**Schizosaccharomyces pombe Transcription initiation factor IIB (sua7)**

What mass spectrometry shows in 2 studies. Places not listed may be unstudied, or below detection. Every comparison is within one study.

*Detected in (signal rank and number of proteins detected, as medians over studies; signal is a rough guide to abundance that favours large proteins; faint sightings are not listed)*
• cultured cells | no. 1200 of 2300 (1 study)

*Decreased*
• phosphate-free medium for 4 h vs before starvation — Schizosaccharomyces pombe whole-cell lysates — 1.5x
• phosphate-free medium for 8 h vs before starvation — Schizosaccharomyces pombe whole-cell lysates — 1.7x
• phosphate-free medium for 12 h vs before starvation — Schizosaccharomyces pombe whole-cell lysates — 1.5x
• phosphate-free medium for 24 h vs before starvation — Schizosaccharomyces pombe whole-cell lysates — 1.4x